**AKAP10, A-kinase anchor protein 10, mitochondrial, Sus scrofa [P57770]**

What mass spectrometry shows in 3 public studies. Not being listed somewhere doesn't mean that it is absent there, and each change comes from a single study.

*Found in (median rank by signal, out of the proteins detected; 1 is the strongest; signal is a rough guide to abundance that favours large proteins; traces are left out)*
* oocytes: rank 1100 of 1700 (1 study)
* pancreas: rank 4600 of 6900 (1 study)
* pancreatic ductal organoids: rank 5200 of 8300 (1 study)